## MSX1 (Homeobox protein MSX-1) in Homo sapiens [P28360]

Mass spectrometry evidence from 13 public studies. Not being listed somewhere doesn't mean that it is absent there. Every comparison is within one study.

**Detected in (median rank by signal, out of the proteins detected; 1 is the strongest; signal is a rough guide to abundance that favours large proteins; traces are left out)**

- SW480 cells — rank 4200 of 8800 (2 studies, 4100 to 4400)
- Ishikawa cells — rank 4200 of 6800 (1 study)

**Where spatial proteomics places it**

- nucleus — NCI-H1975 cells

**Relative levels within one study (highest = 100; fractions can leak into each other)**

- CAL-51 cells 100, HCC1143 cells 28, HCC1419 cells 22, MCF7 cells 20, down to SUM149PT cells 15
- Kasumi-2 cells 100, 697 cells 60, COG-LL-356h cells 46, MHH-CALL-3 cells 44, down to MOLT-3 cells 6

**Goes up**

- human HEK293T cells; MG132 vs DMSO in complete medium: 1.8× (n=4)
- human PaTu-8902 pancreatic cancer cells; 500 nM brequinar (7 days) vs DMSO: 1.4× (n=3)
- human PaTu-8902 pancreatic cancer cells; 5 uM brequinar (7 days) vs DMSO: 1.5× (n=3)

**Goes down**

- human HCT116 cells with auxin-inducible degron-tagged UPF1; auxin-induced UPF1 depletion (15 h) vs DMSO: 1.6× (n=5)
- human HCT116 cells with auxin-inducible degron-tagged UPF1; auxin-induced UPF1 depletion (18 h) vs DMSO: 2.2× (n=5)
- human HCT116 cells with auxin-inducible degron-tagged UPF1; auxin-induced UPF1 depletion (24 h) vs DMSO: 2.5× (n=4)
- human KASUMI-2 acute lymphoblastic leukemia cells; triciribine (24 h) vs DMSO (24 h): 1.4× (n=4)

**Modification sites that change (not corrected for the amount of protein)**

- S136 phosphorylation (P28360): human pancreatic ductal adenocarcinoma cells; copanlisib (24 h) vs vehicle control (24 h): 2.5× lower (n=3)
- S136 phosphorylation (P28360): human pancreatic ductal adenocarcinoma cells; copanlisib plus subasumstat (24 h) vs vehicle control (24 h): 2.3× lower (n=3)
- S136 phosphorylation (P28360): human SW-480 colorectal adenocarcinoma cells; LB-100 (4 µM, 12 h) vs untreated: 5.2× lower (n=4)
- S136 phosphorylation (P28360): human SW837 colorectal cancer cells; MRTX1257 (24 h) vs DMSO: 1.6× lower (n=4)
- S152 phosphorylation (P28360): human SW837 colorectal cancer cells; MRTX1257 (72 h) vs DMSO: 1.4× lower (n=4)